== Protein changes in human cerebral organoids at day 120 compared with day 0 stem cells (rows 1–464 of 2324) ==

Human pluripotent stem cells were grown into cerebral organoids, which over months acquire neurons and later glial cells resembling those of the developing brain. Whole organoids at day 120 were compared with the day 0 stem-cell starting material by isobaric (TMT) labelling and mass spectrometry.

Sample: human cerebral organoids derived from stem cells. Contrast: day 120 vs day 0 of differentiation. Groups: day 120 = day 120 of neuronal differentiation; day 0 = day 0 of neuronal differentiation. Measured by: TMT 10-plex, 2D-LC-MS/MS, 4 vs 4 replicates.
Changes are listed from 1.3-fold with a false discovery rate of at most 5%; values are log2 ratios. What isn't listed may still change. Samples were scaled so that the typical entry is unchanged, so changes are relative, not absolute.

Of 4731 proteins compared, 1115 were higher and 1209 lower in “day 120” than in “day 0”.

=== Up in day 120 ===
Gene	Description	Log2 fold change	Same direction in
BASP1	Brain acid soluble protein 1	+3.2	4/4
GAP43	Neuromodulin	+3.1	4/4
CRYAB	Alpha-crystallin B chain	+2.8	4/4
MARCKS	Myristoylated alanine-rich C-kinase substrate	+2.7	4/4
DES	Desmin	+2.7	2/2
ALDH1A1	Aldehyde dehydrogenase 1A1	+2.7	2/2
PRRT2	Proline-rich transmembrane protein 2	+2.7	3/3
CLU	Clusterin	+2.5	4/4
FANCD2	Fanconi anemia group D2 protein	+2.5	3/3
PGM5	Phosphoglucomutase-like protein 5	+2.4	4/4
LY6H	Lymphocyte antigen 6H	+2.4	3/3
PLPPR3	Phospholipid phosphatase-related protein type 3	+2.4	4/4
VIM	Vimentin	+2.4	4/4
SNAP91	Clathrin coat assembly protein AP180	+2.3	3/3
ENO2	Gamma-enolase	+2.3	4/4
HPCAL1/HPCA	Hippocalcin-like protein 1	+2.2	4/4
CD99	CD99 antigen	+2.2	2/2
CRMP1	Dihydropyrimidinase-related protein 1	+2.2	4/4
INA	Alpha-internexin	+2.2	4/4
SULT4A1	Sulfotransferase 4A1	+2.2	2/2
CPLX2	Complexin-2	+2.2	3/3
SCG2	Secretogranin-2	+2.1	4/4
PHYHIPL	Phytanoyl-CoA hydroxylase-interacting protein-like	+2.1	4/4
THSD7A	Thrombospondin type-1 domain-containing protein 7A	+2.1	4/4
TMSB10	Thymosin beta-10	+2.1	4/4
TMEM35A	Novel acetylcholine receptor chaperone	+2.1	4/4
DCX	Neuronal migration protein doublecortin	+2.1	4/4
CRISPLD1	Cysteine-rich secretory protein LCCL domain-containing 1	+2.1	4/4
GPM6A	Neuronal membrane glycoprotein M6-a	+2.1	4/4
FABP7	Fatty acid-binding protein, brain	+2.0	4/4
ACTL6B	Actin-like protein 6B	+2.0	4/4
MAPT	Microtubule-associated protein tau	+2.0	4/4
VPS26B	Vacuolar protein sorting-associated protein 26B	+2.0	4/4
NTM	Neurotrimin	+2.0	4/4
KCTD12	BTB/POZ domain-containing protein KCTD12	+2.0	4/4
PCSK1N	ProSAAS	+2.0	4/4
RUFY3	Protein RUFY3	+2.0	4/4
WNT7A	Protein Wnt-7a	+2.0	2/2
MARCKSL1	MARCKS-related protein	+2.0	4/4
ATP2B2	Plasma membrane calcium-transporting ATPase 2	+1.9	3/3
SPOCK2	Testican-2	+1.9	2/2
CNRIP1	CB1 cannabinoid receptor-interacting protein 1	+1.9	4/4
NCAM1	Neural cell adhesion molecule 1	+1.9	4/4
AMER2	APC membrane recruitment protein 2	+1.9	2/2
ISLR2	Immunoglobulin superfamily containing leucine-rich repeat protein 2	+1.9	4/4
SEPTIN3	Neuronal-specific septin-3	+1.9	4/4
STX12	Syntaxin-12	+1.9	4/4
GDI1	Rab GDP dissociation inhibitor alpha	+1.9	4/4
MIEN1	Migration and invasion enhancer 1	+1.8	2/2
CADM3	Cell adhesion molecule 3	+1.8	2/2
TUBB3	Tubulin beta-3 chain	+1.8	4/4
PEA15	Astrocytic phosphoprotein PEA-15	+1.8	4/4
STX1B	Syntaxin-1B	+1.8	4/4
SLC32A1	Vesicular inhibitory amino acid transporter	+1.8	2/2
PLCB1	1-phosphatidylinositol 4,5-bisphosphate phosphodiesterase beta-1	+1.8	3/3
YWHAG	14-3-3 protein gamma	+1.8	4/4
SH3GL2	Endophilin-A1	+1.8	4/4
PLP1	Myelin proteolipid protein	+1.8	4/4
ADAMTS3	A disintegrin and metalloproteinase with thrombospondin motifs 3	+1.8	4/4
NDNF	Protein NDNF	+1.8	4/4
SIAE	Sialate O-acetylesterase	+1.8	4/4
NEFM	Neurofilament medium polypeptide	+1.8	4/4
BCAN	Brevican core protein	+1.7	4/4
EVL	Ena/VASP-like protein	+1.7	4/4
SHROOM2	Protein Shroom2	+1.7	4/4
EEF1A2	Elongation factor 1-alpha 2	+1.7	4/4
TNC	Tenascin	+1.7	4/4
TSC22D1	TSC22 domain family protein 1	+1.7	4/4
GNAO1	Guanine nucleotide-binding protein G(o) subunit alpha	+1.7	4/4
PI15	Peptidase inhibitor 15	+1.7	4/4
GYG1	Glycogenin-1	+1.7	4/4
CHMP6	Charged multivesicular body protein 6	+1.7	3/3
HTRA1	Serine protease HTRA1	+1.7	4/4
CLTB	Clathrin light chain B	+1.7	4/4
DNAJC6	Auxilin	+1.7	4/4
MTCL3	Microtubule cross-linking factor 3	+1.7	4/4
CAMK2D	Calcium/calmodulin-dependent protein kinase type II subunit delta	+1.7	4/4
DBI	Acyl-CoA-binding protein	+1.7	4/4
GFAP	Glial fibrillary acidic protein	+1.7	3/3
UCHL1	Ubiquitin carboxyl-terminal hydrolase isozyme L1	+1.7	4/4
DIP2C	Disco-interacting protein 2 homolog C	+1.7	4/4
PRKACB	cAMP-dependent protein kinase catalytic subunit beta	+1.7	4/4
SCN3B	Sodium channel regulatory subunit beta-3	+1.7	2/2
STMN2	Stathmin-2	+1.7	4/4
RUNDC3A	RUN domain-containing protein 3A	+1.7	3/3
LSAMP	Limbic system-associated membrane protein	+1.7	4/4
TPPP	Tubulin polymerization-promoting protein	+1.6	4/4
CNTN1	Contactin-1	+1.6	4/4
DPYSL3	Dihydropyrimidinase-related protein 3	+1.6	4/4
DIRAS2	GTP-binding protein Di-Ras2	+1.6	2/2
LIMCH1	LIM and calponin homology domains-containing protein 1	+1.6	4/4
NDRG4	Protein NDRG4	+1.6	4/4
SCRN1	Secernin-1	+1.6	4/4
MAP1LC3B/MAP1LC3B2	Microtubule-associated protein 1 light chain 3 beta	+1.6	4/4
CRIP2	Cysteine-rich protein 2	+1.6	4/4
RAPGEF5	Rap guanine nucleotide exchange factor 5	+1.6	2/2
DLGAP4	Disks large-associated protein 4	+1.6	4/4
VCAN	Versican core protein	+1.6	4/4
DPYSL5	Dihydropyrimidinase-related protein 5	+1.6	4/4
DMXL2	DmX-like protein 2	+1.6	4/4
C11orf54	Ester hydrolase C11orf54	+1.6	2/2
CAMK2B	Calcium/calmodulin-dependent protein kinase type II subunit beta	+1.6	4/4
DCLK2	Serine/threonine-protein kinase DCLK2	+1.6	4/4
HIP1R	Huntingtin-interacting protein 1-related protein	+1.6	3/3
TRIM9	E3 ubiquitin-protein ligase TRIM9	+1.6	4/4
TUBB4A	Tubulin beta-4A chain	+1.6	4/4
TUBB2A	Tubulin beta-2A chain	+1.6	4/4
JPT1	Jupiter microtubule associated homolog 1	+1.6	4/4
HSPA12A	Heat shock 70 kDa protein 12A	+1.6	2/2
TARS3	Threonine--tRNA ligase 2, cytoplasmic	+1.6	4/4
AK1	Adenylate kinase isoenzyme 1	+1.5	4/4
ITGB8	Integrin beta-8	+1.5	2/2
OPCML	Opioid-binding protein/cell adhesion molecule	+1.5	3/3
ST8SIA2	Alpha-2,8-sialyltransferase 8B	+1.5	2/2
NES	Nestin	+1.5	4/4
VAMP2	Vesicle-associated membrane protein 2	+1.5	4/4
STMN1	Stathmin	+1.5	4/4
YWHAQ	14-3-3 protein theta	+1.5	4/4
GPM6B	Glycoprotein M6B	+1.5	4/4
CRABP1	Cellular retinoic acid-binding protein 1	+1.5	4/4
PARK7	Parkinson disease protein 7	+1.5	4/4
RTN4R	Reticulon-4 receptor	+1.5	2/2
GNG2	Guanine nucleotide-binding protein G(I)/G(S)/G(O) subunit gamma-2	+1.5	4/4
SLIT1	Slit homolog 1 protein	+1.5	4/4
MTPN	Myotrophin	+1.5	4/4
SCAMP5	Secretory carrier-associated membrane protein 5	+1.5	4/4
GNB5	Guanine nucleotide-binding protein subunit beta-5	+1.5	3/3
WNT3	Proto-oncogene Wnt-3	+1.5	4/4
PDE1B	Dual specificity calcium/calmodulin-dependent 3',5'-cyclic nucleotide phosphodiesterase 1B	+1.5	4/4
PSAP	Prosaposin	+1.5	4/4
CKB	Creatine kinase B-type	+1.5	4/4
PCSK5	Proprotein convertase subtilisin/kexin type 5	+1.5	3/3
YWHAE	14-3-3 protein epsilon	+1.5	4/4
GSTM3	Glutathione S-transferase Mu 3	+1.5	4/4
TUBA1A/TUBA3D/TUBA3C/…	Tubulin alpha-1A chain	+1.5	4/4
NAGK	N-acetyl-D-glucosamine kinase	+1.5	4/4
PODXL2	Podocalyxin-like protein 2	+1.5	3/3
GLRX	Glutaredoxin-1	+1.5	4/4
PRSS23	Serine protease 23	+1.5	4/4
DNM1	Dynamin-1	+1.5	2/2
FN3KRP	Ketosamine-3-kinase	+1.5	3/3
TMSB15B/TMSB15A	Thymosin beta-15B	+1.5	4/4
NCS1	Neuronal calcium sensor 1	+1.4	4/4
PHPT1	14 kDa phosphohistidine phosphatase	+1.4	4/4
FHL1	Four and a half LIM domains protein 1	+1.4	4/4
SEPTIN5	Septin-5	+1.4	4/4
CDC42EP4	Cdc42 effector protein 4	+1.4	3/3
PRDX2	Peroxiredoxin-2	+1.4	4/4
DDAH2	Putative hydrolase DDAH2	+1.4	4/4
C2orf69	Mitochondrial protein C2orf69	+1.4	4/4
SEPTIN11	Septin-11	+1.4	4/4
ACYP1	Acylphosphatase-1	+1.4	4/4
AAMDC	Mth938 domain-containing protein	+1.4	2/2
DCLK1	Serine/threonine-protein kinase DCLK1	+1.4	4/4
NEFL	Neurofilament light polypeptide	+1.4	4/4
DPYSL2	Dihydropyrimidinase-related protein 2	+1.4	4/4
SRR	Serine racemase	+1.4	4/4
RFK	Riboflavin kinase	+1.4	4/4
TIPRL	TIP41-like protein	+1.4	4/4
NRCAM	Neuronal cell adhesion molecule	+1.4	4/4
GPD1L	Glycerol-3-phosphate dehydrogenase 1-like protein	+1.4	3/3
CMPK1	UMP-CMP kinase	+1.4	4/4
RAB5A	Ras-related protein Rab-5A	+1.4	4/4
SMOC1	SPARC-related modular calcium-binding protein 1	+1.4	4/4
GGH	Gamma-glutamyl hydrolase	+1.4	4/4
NRXN2	Neurexin-2	+1.4	4/4
PEBP1	Phosphatidylethanolamine-binding protein 1	+1.4	4/4
SYN1	Synapsin-1	+1.4	4/4
ARHGDIA	Rho GDP-dissociation inhibitor 1	+1.4	4/4
AMPH	Amphiphysin	+1.4	4/4
RUFY2	RUN and FYVE domain-containing protein 2	+1.4	2/2
ASAH1	Acid ceramidase	+1.4	4/4
NEGR1	Neuronal growth regulator 1	+1.4	4/4
PTN	Pleiotrophin	+1.4	4/4
ENOPH1	Enolase-phosphatase E1	+1.4	4/4
MAP2	Microtubule-associated protein 2	+1.4	4/4
RAB3C	Ras-related protein Rab-3C	+1.3	4/4
EPM2AIP1	EPM2A-interacting protein 1	+1.3	4/4
PGK1	Phosphoglycerate kinase 1	+1.3	4/4
PKD1	Polycystin-1	+1.3	4/4
VCAM1	Vascular cell adhesion protein 1	+1.3	2/2
SLC25A46	Mitochondrial outer membrane protein SLC25A46	+1.3	3/3
STXBP1	Syntaxin-binding protein 1	+1.3	4/4
STX7	Syntaxin-7	+1.3	4/4
HSPB1	Heat shock protein beta-1	+1.3	4/4
GSTM2	Glutathione S-transferase Mu 2	+1.3	4/4
TMSB4X	Thymosin beta-4	+1.3	4/4
DYNLT1	Dynein light chain Tctex-type 1	+1.3	4/4
SLC17A6	Vesicular glutamate transporter 2	+1.3	2/2
WASF3	Actin-binding protein WASF3	+1.3	3/3
YWHAZ	14-3-3 protein zeta/delta	+1.3	4/4
ADGRG1	Adhesion G-protein coupled receptor G1	+1.3	4/4
FSD1L	FSD1-like protein	+1.3	4/4
SYT1	Synaptotagmin-1	+1.3	4/4
CALM3/CALM2/CALM1	Calmodulin-3	+1.3	4/4
MAPK1	Mitogen-activated protein kinase 1	+1.3	4/4
PAK3	Serine/threonine-protein kinase PAK 3	+1.3	2/2
EPB41L1	Band 4.1-like protein 1	+1.3	4/4
GNS	N-acetylglucosamine-6-sulfatase	+1.3	4/4
DYNC1LI2	Cytoplasmic dynein 1 light intermediate chain 2	+1.3	4/4
SNAP25	Synaptosomal-associated protein 25	+1.3	4/4
DDAH1	N(G),N(G)-dimethylarginine dimethylaminohydrolase 1	+1.3	4/4
TENM2	Teneurin-2	+1.3	4/4
TPPP3	Tubulin polymerization-promoting protein family member 3	+1.3	3/3
NCAM2	Neural cell adhesion molecule 2	+1.3	2/2
GSK3A	Glycogen synthase kinase-3 alpha	+1.3	4/4
PAFAH1B3	Platelet-activating factor acetylhydrolase IB subunit alpha1	+1.3	4/4
SYNM	Synemin	+1.3	2/2
PGM3	Phosphoacetylglucosamine mutase	+1.3	4/4
ABAT	4-aminobutyrate aminotransferase, mitochondrial	+1.3	4/4
FSCN1	Fascin	+1.3	4/4
APBB1	Amyloid beta precursor protein binding family B member 1	+1.3	4/4
NOVA2	RNA-binding protein Nova-2	+1.3	4/4
CORO2B	Coronin-2B	+1.3	4/4
MAP6	Microtubule-associated protein 6	+1.3	4/4
ATOX1	Copper transport protein ATOX1	+1.3	4/4
GNAQ	Guanine nucleotide-binding protein G(q) subunit alpha	+1.3	4/4
ALDOC	Fructose-bisphosphate aldolase C	+1.3	4/4
RTN1	Reticulon-1	+1.3	4/4
SBF1	Myotubularin-related protein 5	+1.3	4/4
DPYSL4	Dihydropyrimidinase-related protein 4	+1.3	4/4
IGSF3	Immunoglobulin superfamily member 3	+1.3	4/4
WDR47	WD repeat-containing protein 47	+1.3	4/4
SEPTIN7	Septin-7	+1.3	4/4
ATP1B1	Sodium/potassium-transporting ATPase subunit beta-1	+1.3	4/4
MAPRE3	Microtubule-associated protein RP/EB family member 3	+1.3	4/4
CAND1	Cullin-associated NEDD8-dissociated protein 1	+1.3	4/4
SPARCL1	SPARC-like protein 1	+1.2	2/2
CRYL1	Lambda-crystallin homolog	+1.2	4/4
WNT5A	Protein Wnt-5a	+1.2	2/2
DCTN6	Dynactin subunit 6	+1.2	4/4
TRIM36	E3 ubiquitin-protein ligase TRIM36	+1.2	4/4

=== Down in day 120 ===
Gene	Description	Log2 fold change	Same direction in
L1TD1	LINE-1 type transposase domain-containing protein 1	-3.5	4/4
EPCAM	Epithelial cell adhesion molecule	-3.3	4/4
PODXL	Podocalyxin	-3.3	4/4
CGN	Cingulin	-3.1	3/3
DPPA4	Developmental pluripotency-associated protein 4	-3.0	4/4
ARID3B/ARID3A	AT-rich interactive domain-containing protein 3B	-2.8	2/2
KRT8	Keratin, type II cytoskeletal 8	-2.8	4/4
LIN28A	Protein lin-28 homolog A	-2.7	4/4
KRT18	Keratin, type I cytoskeletal 18	-2.7	4/4
DDX55	ATP-dependent RNA helicase DDX55	-2.7	4/4
RBPMS	RNA-binding protein with multiple splicing	-2.6	4/4
CYP2S1	Cytochrome P450 2S1	-2.6	4/4
RBPMS2	RNA-binding protein with multiple splicing 2	-2.5	4/4
F11R	Junctional adhesion molecule A	-2.5	4/4
TJP2	Tight junction protein 2	-2.5	4/4
AASS	Alpha-aminoadipic semialdehyde synthase, mitochondrial	-2.5	4/4
GJA1	Gap junction alpha-1 protein	-2.5	4/4
PDLIM1	PDZ and LIM domain protein 1	-2.4	3/3
CDCA7L	Cell division cycle-associated 7-like protein	-2.4	4/4
SLC2A3/SLC2A14	Solute carrier family 2, facilitated glucose transporter member 3	-2.4	4/4
OCIAD2	OCIA domain-containing protein 2	-2.4	4/4
SMPDL3B	Acid sphingomyelinase-like phosphodiesterase 3b	-2.3	4/4
NOP16	Nucleolar protein 16	-2.3	4/4
AURKB	Aurora kinase B	-2.2	2/2
ABRACL	Costars family protein ABRACL	-2.2	3/3
SLC25A21	Mitochondrial 2-oxodicarboxylate carrier	-2.2	2/2
TRIM71	E3 ubiquitin-protein ligase TRIM71	-2.1	4/4
KPNA2	Importin subunit alpha-1	-2.1	4/4
APOE	Apolipoprotein E	-2.1	4/4
HELLS	Lymphoid-specific helicase	-2.1	4/4
PLK1	Serine/threonine-protein kinase PLK1	-2.1	4/4
DNMT3B	DNA (cytosine-5)-methyltransferase 3B	-2.1	4/4
MAN2A1	Alpha-mannosidase 2	-2.1	3/3
GTPBP10	GTP-binding protein 10	-2.1	4/4
DDX28	Probable ATP-dependent RNA helicase DDX28	-2.1	3/3
CHAF1B	Chromatin assembly factor 1 subunit B	-2.1	2/2
TAGLN	Transgelin	-2.1	3/3
SALL4	Sal-like protein 4	-2.1	3/3
SERPINB9	Serpin B9	-2.0	4/4
HMGA1	High mobility group protein HMG-I/HMG-Y	-1.9	4/4
PLIN2	Perilipin-2	-1.9	4/4
FABP1	Fatty acid-binding protein, liver	-1.9	4/4
NASP	Nuclear autoantigenic sperm protein	-1.9	4/4
UTP18	U3 small nucleolar RNA-associated protein 18 homolog	-1.9	2/2
KRT19	Keratin, type I cytoskeletal 19	-1.9	4/4
LGMN	Legumain	-1.8	4/4
MDN1	Midasin	-1.8	4/4
DSP	Desmoplakin	-1.8	3/3
SLC16A1	Monocarboxylate transporter 1	-1.8	4/4
SNAP23	Synaptosomal-associated protein 23	-1.8	3/3
NOP53	Ribosome biogenesis protein NOP53	-1.8	2/2
MTHFD2	Bifunctional methylenetetrahydrofolate dehydrogenase/cyclohydrolase, mitochondrial	-1.8	4/4
MCM3	DNA replication licensing factor MCM3	-1.8	4/4
CDH1	Cadherin-1	-1.8	2/2
RRP1	Ribosomal RNA processing protein 1 homolog A	-1.7	4/4
CEBPZ	CCAAT/enhancer-binding protein zeta	-1.7	4/4
FADS2	Acyl-CoA 6-desaturase	-1.7	4/4
CKAP2	Cytoskeleton-associated protein 2	-1.7	2/2
RCL1	RNA 3'-terminal phosphate cyclase-like protein	-1.7	4/4
IGF2BP3	Insulin-like growth factor 2 mRNA-binding protein 3	-1.7	4/4
RIF1	Telomere-associated protein RIF1	-1.7	4/4
GALNT7	N-acetylgalactosaminyltransferase 7	-1.7	4/4
PPIF	Peptidyl-prolyl cis-trans isomerase F, mitochondrial	-1.7	4/4
DDX21	Nucleolar RNA helicase 2	-1.7	4/4
MCM4	DNA replication licensing factor MCM4	-1.7	4/4
NME4	Nucleoside diphosphate kinase, mitochondrial	-1.7	4/4
GPX8	Probable glutathione peroxidase 8	-1.7	4/4
POPDC2	Popeye domain-containing protein 2	-1.7	3/3
S100A11	Protein S100-A11	-1.7	3/3
NHERF1	Na(+)/H(+) exchange regulatory cofactor NHE-RF1	-1.6	4/4
COX5A	Cytochrome c oxidase subunit 5A, mitochondrial	-1.6	4/4
MRS2	Magnesium transporter MRS2 homolog, mitochondrial	-1.6	2/2
MRPS30	Large ribosomal subunit protein mL65	-1.6	3/3
TTF2	Transcription termination factor 2	-1.6	2/2
KIF2C	Kinesin-like protein KIF2C	-1.6	4/4
PUM3	Pumilio homolog 3	-1.6	4/4
TTK	Dual specificity protein kinase TTK	-1.6	2/2
DNMT3A	DNA (cytosine-5)-methyltransferase 3A	-1.6	4/4
NOC4L	Nucleolar complex protein 4 homolog	-1.6	4/4
WDR43	WD repeat-containing protein 43	-1.6	4/4
MKI67	Proliferation marker protein Ki-67	-1.6	4/4
SLC1A5	Neutral amino acid transporter B(0)	-1.6	4/4
NCAPH	Condensin complex subunit 2	-1.6	4/4
ALPL	Alkaline phosphatase, tissue-nonspecific isozyme	-1.5	4/4
UBE2S	Ubiquitin-conjugating enzyme E2 S	-1.5	3/3
NACC1	Nucleus accumbens-associated protein 1	-1.5	3/3
SLC39A14	Metal cation symporter ZIP14	-1.5	4/4
FANCI	Fanconi anemia group I protein	-1.5	4/4
NUP42	Nucleoporin NUP42	-1.5	2/2
MRPL28	Large ribosomal subunit protein bL28m	-1.5	4/4
SMARCC1	SWI/SNF complex subunit SMARCC1	-1.5	4/4
STK26	Serine/threonine-protein kinase 26	-1.5	4/4
FGF2	Fibroblast growth factor 2	-1.5	2/2
KIF23	Kinesin-like protein KIF23	-1.5	2/2
SERPINH1	Serpin H1	-1.5	4/4
RPL29	Large ribosomal subunit protein eL29	-1.5	4/4
NOP2	28S rRNA (cytosine(4447)-C(5))-methyltransferase	-1.5	4/4
HLA-A	HLA class I histocompatibility antigen, A alpha chain	-1.5	4/4
RAB34	Ras-related protein Rab-34	-1.5	2/2
GNL2	Nucleolar GTP-binding protein 2	-1.5	3/3
UTP4	U3 small nucleolar RNA-associated protein 4 homolog	-1.5	4/4
NOB1	RNA-binding protein NOB1	-1.5	4/4
FTSJ3	pre-rRNA 2'-O-ribose RNA methyltransferase FTSJ3	-1.5	4/4
NUP37	Nucleoporin Nup37	-1.5	4/4
IGSF1	Immunoglobulin superfamily member 1	-1.5	2/2
SUV39H1	Histone-lysine N-methyltransferase SUV39H1	-1.5	2/2
AACS	Acetoacetyl-CoA synthetase	-1.5	3/3
MFGE8	Lactadherin	-1.5	4/4
UTP15	U3 small nucleolar RNA-associated protein 15 homolog	-1.5	4/4
ARG2	Arginase-2, mitochondrial	-1.4	4/4
COX6C	Cytochrome c oxidase subunit 6C	-1.4	4/4
MRPL14	Large ribosomal subunit protein uL14m	-1.4	4/4
LAMC1	Laminin subunit gamma-1	-1.4	4/4
PIK3C2A	Phosphatidylinositol 4-phosphate 3-kinase C2 domain-containing subunit alpha	-1.4	4/4
RPF2	Ribosome production factor 2 homolog	-1.4	3/3
PUS1	Pseudouridylate synthase 1 homolog	-1.4	4/4
POGLUT2	Protein O-glucosyltransferase 2	-1.4	4/4
PRODH	Proline dehydrogenase 1, mitochondrial	-1.4	3/3
TPM1	Tropomyosin alpha-1 chain	-1.4	4/4
GNL3	Guanine nucleotide-binding protein-like 3	-1.4	4/4
MCM5	DNA replication licensing factor MCM5	-1.4	4/4
KIF11	Kinesin-like protein KIF11	-1.4	3/3
NOL11	Nucleolar protein 11	-1.4	4/4
NPM1	Nucleophosmin	-1.4	4/4
MRPS9	Small ribosomal subunit protein uS9m	-1.4	4/4
MTFP1	Mitochondrial fission process protein 1	-1.4	4/4
ATP6V0A2	V-type proton ATPase 116 kDa subunit a 2	-1.4	3/3
NGDN	Neuroguidin	-1.4	4/4
CNN2	Calponin-2	-1.4	4/4
SEH1L	Nucleoporin SEH1	-1.4	4/4
MRPL53	Large ribosomal subunit protein mL53	-1.4	2/2
KIFC1	Kinesin-like protein KIFC1	-1.4	4/4
PWP2	Periodic tryptophan protein 2 homolog	-1.4	4/4
IMP4	U3 small nucleolar ribonucleoprotein protein IMP4	-1.4	4/4
COX5B	Cytochrome c oxidase subunit 5B, mitochondrial	-1.4	4/4
COX7A2L	Cytochrome c oxidase subunit 7A2-like, mitochondrial	-1.4	4/4
SLIRP	SRA stem-loop-interacting RNA-binding protein, mitochondrial	-1.4	4/4
CECR2	Chromatin remodeling regulator CECR2	-1.4	2/2
RPL35	Large ribosomal subunit protein uL29	-1.4	4/4
RRP15	RRP15-like protein	-1.4	3/3
WDR3	WD repeat-containing protein 3	-1.3	4/4
LSR	Lipolysis-stimulated lipoprotein receptor	-1.3	2/2
YBX3	Y-box-binding protein 3	-1.3	4/4
COX4I1	Cytochrome c oxidase subunit 4 isoform 1, mitochondrial	-1.3	4/4
TIMM8B	Mitochondrial import inner membrane translocase subunit Tim8 B	-1.3	3/3
DCAF13	DDB1- and CUL4-associated factor 13	-1.3	4/4
MT-CO2	Cytochrome c oxidase subunit 2	-1.3	4/4
DHCR24	Delta(24)-sterol reductase	-1.3	4/4
ORC2	Origin recognition complex subunit 2	-1.3	2/2
GINS4	DNA replication complex GINS protein SLD5	-1.3	4/4
TOP2A	DNA topoisomerase 2-alpha	-1.3	4/4
MRTO4	mRNA turnover protein 4 homolog	-1.3	4/4
RAB13	Ras-related protein Rab-13	-1.3	4/4
SQSTM1	Sequestosome-1	-1.3	4/4
MRPS35	Small ribosomal subunit protein mS35	-1.3	4/4
COX7A2	Cytochrome c oxidase subunit 7A2, mitochondrial	-1.3	4/4
SSR4	Translocon-associated protein subunit delta	-1.3	4/4
TXNDC5	Thioredoxin domain-containing protein 5	-1.3	4/4
TOE1	Target of EGR1 protein 1	-1.3	2/2
TRAP1	Heat shock protein 75 kDa, mitochondrial	-1.3	4/4
TMEM165	Putative divalent cation/proton antiporter TMEM165	-1.3	3/3
MCM2	DNA replication licensing factor MCM2	-1.3	4/4
MOB4	MOB-like protein phocein	-1.3	4/4
MCM7	DNA replication licensing factor MCM7	-1.3	4/4
RACGAP1	Rac GTPase-activating protein 1	-1.3	3/3
CDK1	Cyclin-dependent kinase 1	-1.3	4/4
BYSL	Bystin	-1.3	4/4
P3H4	Endoplasmic reticulum protein SC65	-1.3	2/2
PUS7	Pseudouridylate synthase 7 homolog	-1.3	2/2
H1-3	Histone H1.3	-1.3	2/2
MRPS34	Small ribosomal subunit protein mS34	-1.3	4/4
RRS1	Ribosome biogenesis regulatory protein homolog	-1.3	4/4
NUP153	Nuclear pore complex protein Nup153	-1.3	4/4
APOBEC3B	DNA dC->dU-editing enzyme APOBEC-3B	-1.3	3/3
UTP20	Small subunit processome component 20 homolog	-1.3	4/4
H1-1	Histone H1.1	-1.3	2/2
PAWR	PRKC apoptosis WT1 regulator protein	-1.3	4/4
WDR12	Ribosome biogenesis protein WDR12	-1.3	4/4
DDX10	Probable ATP-dependent RNA helicase DDX10	-1.3	2/2
CHEK2	Serine/threonine-protein kinase Chk2	-1.3	3/3
TBRG4	FAST kinase domain-containing protein 4	-1.3	4/4
ESYT1	Extended synaptotagmin-1	-1.3	4/4
FAR1	Fatty acyl-CoA reductase 1	-1.3	3/3
SCAMP2	Secretory carrier-associated membrane protein 2	-1.3	2/2
MRPL39	Large ribosomal subunit protein mL39	-1.3	4/4
POLR1B	DNA-directed RNA polymerase I subunit RPA2	-1.3	2/2
DDX27	Probable ATP-dependent RNA helicase DDX27	-1.3	4/4
PES1	Pescadillo homolog	-1.3	4/4
DDX18	ATP-dependent RNA helicase DDX18	-1.3	4/4
PRIM1	DNA primase small subunit	-1.3	4/4
PARN	Poly(A)-specific ribonuclease PARN	-1.2	4/4
UBE2C	Ubiquitin-conjugating enzyme E2 C	-1.2	4/4
SLC2A1	Solute carrier family 2, facilitated glucose transporter member 1	-1.2	4/4
HEATR1	HEAT repeat-containing protein 1	-1.2	4/4
GRSF1	G-rich sequence factor 1	-1.2	4/4
TRAM1	Translocating chain-associated membrane protein 1	-1.2	4/4
POLA1	DNA polymerase alpha catalytic subunit	-1.2	2/2
NIFK	MKI67 FHA domain-interacting nucleolar phosphoprotein	-1.2	4/4
SALL2	Sal-like protein 2	-1.2	4/4
BAG2	BAG family molecular chaperone regulator 2	-1.2	3/3
RPL27	Large ribosomal subunit protein eL27	-1.2	4/4
NOP14	Nucleolar protein 14	-1.2	3/3
DHFR	Dihydrofolate reductase	-1.2	4/4
MAD2L1	Mitotic spindle assembly checkpoint protein MAD2A	-1.2	3/3
PDLIM7	PDZ and LIM domain protein 7	-1.2	2/2
UTP14A	U3 small nucleolar RNA-associated protein 14 homolog A	-1.2	4/4
SAMHD1	Deoxynucleoside triphosphate triphosphohydrolase SAMHD1	-1.2	4/4
KIF22	Kinesin-like protein KIF22	-1.2	3/3
ANXA3	Annexin A3	-1.2	2/2
HSPE1	10 kDa heat shock protein, mitochondrial	-1.2	4/4
FASTKD2	FAST kinase domain-containing protein 2, mitochondrial	-1.2	2/2
RNF213	E3 ubiquitin-protein ligase RNF213	-1.2	3/3
MIEF1	Mitochondrial ribosome and complex I assembly factor AltMIEF1	-1.2	4/4
WDR36	WD repeat-containing protein 36	-1.2	4/4
SMC2	Structural maintenance of chromosomes protein 2	-1.2	4/4
NDUFA4	Cytochrome c oxidase subunit NDUFA4	-1.2	4/4
ISY1	Pre-mRNA-splicing factor ISY1 homolog	-1.2	2/2
SYNJ2BP	Synaptojanin-2-binding protein	-1.2	4/4
UGP2	UTP--glucose-1-phosphate uridylyltransferase	-1.2	4/4
CCDC86	Coiled-coil domain-containing protein 86	-1.2	3/3
NIP7	60S ribosome subunit biogenesis protein NIP7 homolog	-1.2	3/3
RPS29	Small ribosomal subunit protein uS14	-1.2	4/4
APRT	Adenine phosphoribosyltransferase	-1.2	4/4
RALGAPA1	Ral GTPase-activating protein subunit alpha-1	-1.2	4/4
BSG	Basigin	-1.2	4/4
DNAJC2	DnaJ homolog subfamily C member 2	-1.2	4/4
RSL1D1	Ribosomal L1 domain-containing protein 1	-1.2	4/4
YME1L1	ATP-dependent zinc metalloprotease YME1L1	-1.2	4/4
BOP1	Ribosome biogenesis protein BOP1	-1.2	4/4
WDR46	WD repeat-containing protein 46	-1.2	2/2
YTHDC2	3'-5' RNA helicase YTHDC2	-1.2	3/3
WDR75	WD repeat-containing protein 75	-1.2	4/4

Besides neuronal proteins such as GAP43, BASP1, doublecortin, complexin-2 and alpha-internexin, proteins typical of astrocytes, including clusterin, alpha-crystallin B and ALDH1A1, are among the strongest increases, in keeping with gliogenesis at this later stage. Pluripotency and mitotic proteins such as LIN28A, DPPA4, TRIM71 and Aurora kinase B decrease. Desmin also rises, suggesting some non-neural cells in the organoids. The four replicates per time point are two technical runs each of two biological samples.